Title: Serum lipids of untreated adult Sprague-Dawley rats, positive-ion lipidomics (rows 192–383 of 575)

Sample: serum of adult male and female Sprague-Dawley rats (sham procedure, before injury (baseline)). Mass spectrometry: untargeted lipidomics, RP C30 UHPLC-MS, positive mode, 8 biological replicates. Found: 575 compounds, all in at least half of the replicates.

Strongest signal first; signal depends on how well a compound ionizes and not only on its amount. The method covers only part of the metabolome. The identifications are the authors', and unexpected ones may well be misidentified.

rank,name
192,Phenylalanine
193,PE O-18:1/22:6
194,TG 60:8
195,TG 50:6
196,TG 62:2
197,SM 33:1;O2
198,TG 46:0
199,PC 42:7
200,CAR 16:3
201,LPC 17:1
202,CAR 16:0
203,PC 33:0
204,PC 37:6
205,Cer 18:1;O2/22:0
206,TG 48:4
207,PC 38:7
208,PC 39:5
209,PE 16:0_20:4
210,TG 40:5
211,SM 43:3;O2
212,PC 33:2
213,LPC 20:0
214,SM 42:4;O2
215,TG 16:0_16:0_18:0
216,PE 18:1_20:4
217,PC O-40:6
218,PC O-36:3
219,PC 42:2
220,SM 40:3;O2
221,PC 40:2
222,TG 57:8
223,PS 18:0_20:4
224,TG 61:4
225,TG 56:10
226,PC 41:6
227,PC 42:3
228,PE O-18:2/22:6
229,TG 47:2
230,LPC 18:3
231,LPE 18:1
232,Cer 18:1;O2/25:0
233,TG 10:0_16:0_18:1
234,PC O-38:7
235,TG 64:4
236,Cer 18:0;O3/24:0
237,PI 18:0_22:6
238,LPE 20:4
239,SM 34:0;O2
240,PE 40:6
241,PC O-40:4
242,PE O-40:4
243,PC 44:4
244,PC 39:6
245,PC O-32:1
246,TG 46:3
247,PC O-38:6
248,CAR 18:0
249,TG 54:9
250,TG 52:3
251,TG 49:4
252,CAR 18:0;O
253,PI 36:3
254,DG 18:1_18:2
255,CAR 18:1
256,PC O-38:2
257,TG 62:6
258,PE 36:1
259,LPC 24:0
260,TG 44:2
261,PC 38:0
262,LPE O-18:2
263,LPC 22:4
264,Taurocholic acid
265,DG 18:1_22:6
266,PC O-16:1 or PC P-16:0
267,TG 60:1
268,CAR 19:0
269,PC 44:5
270,Coenzyme Q9
271,TG 51:6
272,LPC 19:1
273,PE O-18:1/22:4
274,SM 39:1;O2
275,DG 18:2_18:2
276,PC O-34:8
277,PC O-30:0
278,PE O-16:1/22:4
279,PC 36:6 or PE 39:6
280,CAR 15:0
281,Arginine
282,DG 40:8
283,PS 36:1
284,SM 44:1;O2
285,SM 32:1;O2
286,Cer 42:3;O2
287,TG 57:5
288,LPC 22:1
289,PC 42:9
290,LPC 22:0
291,SM 38:2;O2
292,PC 42:4
293,PC 42:6
294,PC 37:1
295,PC 41:2
296,DG 38:7
297,PI 18:0_22:5
298,SM 44:3;O2
299,TG 49:0
300,TG 55:5
301,PC O-18:1 or PC P-18:0
302,PI 18:0_20:3
303,PC 36:6
304,DG 18:1_18:1
305,PC O-34:0
306,Cer 18:0;O2/24:0
307,TG 60:11
308,LPS 18:2
309,LPC 24:1
310,PC O-40:5 or PC P-40:4
311,LPS 18:1
312,PG 43:1
313,Cer 18:0;O3/24:1
314,CAR 21:2
315,PC O-38:1 or PC P-38:0
316,SM 41:0;O2
317,TG 51:5
318,PC 40:9
319,TG 53:6
320,PC 33:3
321,PC O-34:4 or PC P-34:3
322,PI 36:1
323,TG 16:0_16:0_20:0
324,SM 34:1;O3
325,TG 50:3
326,SiE 18:2
327,Tauroursodeoxycholic acid
328,PE 38:5
329,SM 42:0;O2
330,HexCer 18:0;O2/24:0;O
331,CAR 18:2
332,PC 31:1
333,PC 46:5
334,PI 34:1
335,PC 35:0
336,PE 34:1
337,CE 22:5
338,PA 35:1
339,PE O-36:4
340,PI 36:2
341,TG 47:0
342,PS 36:2
343,LPS 18:0
344,Cer 18:1;O2/26:0
345,PE O-18:2/22:5
346,LPE 22:6
347,DG 16:0_18:2
348,DG 18:1_20:4
349,TG 10:0_18:2_18:2
350,TG 42:0
351,PE 38:5 or PC 35:5
352,PC O-36:1
353,PE O-34:2
354,Bilirubin
355,SM 37:1;O2
356,PE O-18:1/18:2
357,LPC 24:2
358,SM 40:0;O2
359,PC 39:7
360,CAR 14:0
361,TG 51:0
362,DG 16:0_18:1
363,Glycocholic acid
364,CAR 3:0
365,Cer 18:0;O2/24:1
366,TG 56:0
367,TG 42:1
368,PE 18:0_20:3
369,PE O-38:4
370,SM 35:2;O2
371,SM 40:4;O2
372,PC O-36:0
373,TG 45:2
374,PC O-34:3 or PC P-34:2 or PE O-37:3
375,Cer 18:1;O2/26:1
376,PE 40:5
377,PC 43:4
378,PC O-32:2
379,PC 42:1
380,DG 18:2_20:4
381,SiE 22:6
382,PC O-33:1 or PC P-33:0 or PE O-36:1
383,Cer 18:1;O2/25:1